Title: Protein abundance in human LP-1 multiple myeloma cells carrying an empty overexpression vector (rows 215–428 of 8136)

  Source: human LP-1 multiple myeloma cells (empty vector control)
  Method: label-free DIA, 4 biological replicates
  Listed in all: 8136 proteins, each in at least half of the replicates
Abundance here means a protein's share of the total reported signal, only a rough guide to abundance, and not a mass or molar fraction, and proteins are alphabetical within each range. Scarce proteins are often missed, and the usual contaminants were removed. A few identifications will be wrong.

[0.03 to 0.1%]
gene	protein
AARS1	Alanine--tRNA ligase, cytoplasmic
ACAA2	3-ketoacyl-CoA thiolase, mitochondrial
ACTN4	Alpha-actinin-4
ACTR3	Actin-related protein 3
AHCY	Adenosylhomocysteinase
AKR1A1	Aldo-keto reductase family 1 member A1
ANP32A	Acidic leucine-rich nuclear phosphoprotein 32 family member A
ANXA2	Annexin A2
APEX1	DNA repair nuclease/redox regulator APEX1
APOE	Apolipoprotein E
APRT	Adenine phosphoribosyltransferase
ARHGDIB	Rho GDP-dissociation inhibitor 2
ARPC4	Actin-related protein 2/3 complex subunit 4
ATIC	Bifunctional purine biosynthesis protein ATIC
ATP5F1C	ATP synthase F(1) complex subunit gamma, mitochondrial
ATP5PO	ATP synthase peripheral stalk subunit OSCP, mitochondrial
B2M	Beta-2-microglobulin
BLMH	Bleomycin hydrolase
BOLA2	BolA-like protein 2
BTAF1	TATA-binding protein-associated factor 172
BUB3	Mitotic checkpoint protein BUB3
CANX	Calnexin
CAP1	Adenylyl cyclase-associated protein 1
CAPZA1	F-actin-capping protein subunit alpha-1
CAPZB	F-actin-capping protein subunit beta
CBX3	Chromobox protein homolog 3
CBX5	Chromobox protein homolog 5
CCT2	T-complex protein 1 subunit beta
CCT5	T-complex protein 1 subunit epsilon
CCT6A	T-complex protein 1 subunit zeta
CCT7	T-complex protein 1 subunit eta
CKB	Creatine kinase B-type
CNPY2	Protein canopy homolog 2
COX5A	Cytochrome c oxidase subunit 5A, mitochondrial
CPNE3	Copine-3
CS	Citrate synthase, mitochondrial
CUTA	Protein CutA
CYRIB	CYFIP-related Rac1 interactor B
DBI	Acyl-CoA-binding protein
DDB1	DNA damage-binding protein 1
DDX17	Probable ATP-dependent RNA helicase DDX17
DDX3X	ATP-dependent RNA helicase DDX3X
DDX6	Probable ATP-dependent RNA helicase DDX6
DECR1	2,4-dienoyl-CoA reductase [(3E)-enoyl-CoA-producing], mitochondrial
DHX9	ATP-dependent RNA helicase A
DUT	Deoxyuridine 5'-triphosphate nucleotidohydrolase, mitochondrial
DYNC1H1	Cytoplasmic dynein 1 heavy chain 1
ECH1	Delta(3,5)-Delta(2,4)-dienoyl-CoA isomerase, mitochondrial
ECI1	Enoyl-CoA delta isomerase 1, mitochondrial
EFTUD2	116 kDa U5 small nuclear ribonucleoprotein component
EIF2S1	Eukaryotic translation initiation factor 2 subunit 1
EIF4A1	Eukaryotic initiation factor 4A-I
EIF5A	Eukaryotic translation initiation factor 5A-1
ELAVL1	ELAV-like protein 1
ERH	Enhancer of rudimentary homolog
ERP29	Endoplasmic reticulum resident protein 29
ESD	S-formylglutathione hydrolase
EWSR1	RNA-binding protein EWS
FASN	Fatty acid synthase
FDPS	Farnesyl pyrophosphate synthase
FEN1	Flap endonuclease 1
FH	Fumarate hydratase, mitochondrial
FSCN1	Fascin
FUBP1	Far upstream element-binding protein 1
FUS	RNA-binding protein FUS
GARS1	Glycine--tRNA ligase
GART	Trifunctional purine biosynthetic protein adenosine-3
GDI2	Rab GDP dissociation inhibitor beta
GLO1	Lactoylglutathione lyase
GOT2	Aspartate aminotransferase, mitochondrial
GSPT2	Eukaryotic peptide chain release factor GTP-binding subunit ERF3B
H3-7	Histone H3-7
HADHA	Trifunctional enzyme subunit alpha, mitochondrial
HADHB	Trifunctional enzyme subunit beta, mitochondrial
HEXB	Beta-hexosaminidase subunit beta
HLA-B	HLA class I histocompatibility antigen, B alpha chain
HNRNPA0	Heterogeneous nuclear ribonucleoprotein A0
HNRNPAB	Heterogeneous nuclear ribonucleoprotein A/B
HNRNPF	Heterogeneous nuclear ribonucleoprotein F
HNRNPUL1	Heterogeneous nuclear ribonucleoprotein U-like protein 1
HNRNPUL2	Heterogeneous nuclear ribonucleoprotein U-like protein 2
HPRT1	Hypoxanthine-guanine phosphoribosyltransferase
HSPA4	Heat shock 70 kDa protein 4
HSPB1	Heat shock protein beta-1
ILF2	Interleukin enhancer-binding factor 2
ILF3	Interleukin enhancer-binding factor 3
JCHAIN	Immunoglobulin J chain
KHSRP	Far upstream element-binding protein 2
LASP1	LIM and SH3 domain protein 1
LCP1	Plastin-2
LMNB1	Lamin-B1
LSM3	U6 snRNA-associated Sm-like protein LSm3
LSP1	Lymphocyte-specific protein 1
LYPLA1	Acyl-protein thioesterase 1
MATR3	Matrin-3
MCM3	DNA replication licensing factor MCM3
MCM4	DNA replication licensing factor MCM4
MCM5	DNA replication licensing factor MCM5
MTHFD1	C-1-tetrahydrofolate synthase, cytoplasmic
MYL12A	Myosin regulatory light chain 12A
MZB1	Marginal zone B- and B1-cell-specific protein
NACA	Nascent polypeptide-associated complex subunit alpha, muscle-specific form
NAMPT	Nicotinamide phosphoribosyltransferase
NAP1L1	Nucleosome assembly protein 1-like 1
NARS1	Asparagine--tRNA ligase, cytoplasmic
NASP	Nuclear autoantigenic sperm protein
NAT10	RNA cytidine acetyltransferase
NDUFV2	NADH dehydrogenase [ubiquinone] flavoprotein 2, mitochondrial
NHERF1	Na(+)/H(+) exchange regulatory cofactor NHE-RF1
NME2	Nucleoside diphosphate kinase B
NOLC1	Nucleolar and coiled-body phosphoprotein 1
NONO	Non-POU domain-containing octamer-binding protein
NOP58	Nucleolar protein 58
NUDC	Nuclear migration protein nudC
OXCT1	Succinyl-CoA:3-ketoacid coenzyme A transferase 1, mitochondrial
PAICS	Bifunctional phosphoribosylaminoimidazole carboxylase/phosphoribosylaminoimidazole succinocarboxamide synthetase
PAPOLA	Poly(A) polymerase alpha
PCNA	Proliferating cell nuclear antigen
PDIA4	Protein disulfide-isomerase A4
PDLIM1	PDZ and LIM domain protein 1
PEBP1	Phosphatidylethanolamine-binding protein 1
PGD	6-phosphogluconate dehydrogenase, decarboxylating
PHB1	Prohibitin 1
PHB2	Prohibitin-2
PHGDH	D-3-phosphoglycerate dehydrogenase
POLD1	DNA polymerase delta catalytic subunit
PPA1	Inorganic pyrophosphatase
PRKDC	DNA-dependent protein kinase catalytic subunit
PRPS1	Ribose-phosphate pyrophosphokinase 1
PSAP	Prosaposin
PSMA1	Proteasome subunit alpha type-1
PSMA4	Proteasome subunit alpha type-4
PSMA6	Proteasome subunit alpha type-6
PSMA7	Proteasome subunit alpha type-7
PSMC5	26S proteasome regulatory subunit 8
PSME2	Proteasome activator complex subunit 2
PUF60	Poly(U)-binding-splicing factor PUF60
RAB1B	Ras-related protein Rab-1B
RAC2	Ras-related C3 botulinum toxin substrate 2
RALY	RNA-binding protein Raly
RALYL	RNA-binding Raly-like protein
RANBP1	Ran-specific GTPase-activating protein
RBM14	RNA-binding protein 14
RBM39	RNA-binding protein 39
RHOA	Transforming protein RhoA
RNPS1	RNA-binding protein with serine-rich domain 1
RPL10	Large ribosomal subunit protein uL16
RPL13A	Large ribosomal subunit protein uL13
RPL17	Large ribosomal subunit protein uL22
RPL18A	Large ribosomal subunit protein eL20
RPL19	Large ribosomal subunit protein eL19
RPL23	Large ribosomal subunit protein uL14
RPL23A	Large ribosomal subunit protein uL23
RPL24	Large ribosomal subunit protein eL24
RPL26	Large ribosomal subunit protein uL24
RPL28	Large ribosomal subunit protein eL28
RPL31	Large ribosomal subunit protein eL31
RPL32	Large ribosomal subunit protein eL32
RPL34	Large ribosomal subunit protein eL34
RPL35	Large ribosomal subunit protein uL29
RPL35A	Large ribosomal subunit protein eL33
RPL38	Large ribosomal subunit protein eL38
RPL8	Large ribosomal subunit protein uL2
RPL9	Large ribosomal subunit protein uL6
RPLP0	Large ribosomal subunit protein uL10
RPS15	Small ribosomal subunit protein uS19
RPS17	Small ribosomal subunit protein eS17
RPS19	Small ribosomal subunit protein eS19
RPS2	Small ribosomal subunit protein uS5
RPS23	Small ribosomal subunit protein uS12
RPS24	Small ribosomal subunit protein eS24
RPS27	Small ribosomal subunit protein eS27
RPS29	Small ribosomal subunit protein uS14
RPS5	Small ribosomal subunit protein uS7
RPS6	Small ribosomal subunit protein eS6
RUVBL1	RuvB-like 1
RUVBL2	RuvB-like 2
SDHA	Succinate dehydrogenase [ubiquinone] flavoprotein subunit, mitochondrial
SDHB	Succinate dehydrogenase [ubiquinone] iron-sulfur subunit, mitochondrial
SERBP1	SERPINE1 mRNA-binding protein 1
SERPINB9	Serpin B9
SET	Protein SET
SF3B2	Splicing factor 3B subunit 2
SHMT2	Serine hydroxymethyltransferase, mitochondrial
SLC25A3	Solute carrier family 25 member 3
SND1	Staphylococcal nuclease domain-containing protein 1
SNRNP70	U1 small nuclear ribonucleoprotein 70 kDa
SNRPD1	Small nuclear ribonucleoprotein Sm D1
SNRPD2	Small nuclear ribonucleoprotein Sm D2
SNRPE	Small nuclear ribonucleoprotein E
SNRPF	Small nuclear ribonucleoprotein F
SNRPGP15/SNRPG	Putative small nuclear ribonucleoprotein G-like protein 15
SRM	Spermidine synthase
SRP14	Signal recognition particle 14 kDa protein
SRSF2	Serine/arginine-rich splicing factor 2
SUPT16H	FACT complex subunit SPT16
TALDO1	Transaldolase
TARS1	Threonine--tRNA ligase 1, cytoplasmic
TCP1	T-complex protein 1 subunit alpha
TFRC	Transferrin receptor protein 1
TMPO	Lamina-associated polypeptide 2, isoform alpha
TOP2A	DNA topoisomerase 2-alpha
TPM1	Tropomyosin alpha-1 chain
TXNDC12	Thioredoxin domain-containing protein 12
TXNL1	Thioredoxin-like protein 1
U2AF1	Splicing factor U2AF 35 kDa subunit
U2AF2	Splicing factor U2AF 65 kDa subunit
UBA1	Ubiquitin-like modifier-activating enzyme 1
UBA2	SUMO-activating enzyme subunit 2
UBE2V2	Ubiquitin-conjugating enzyme E2 variant 2
VARS1	Valine--tRNA ligase
WARS1	Tryptophan--tRNA ligase, cytoplasmic
XRCC6	X-ray repair cross-complementing protein 6
ZNF574	Zinc finger protein 574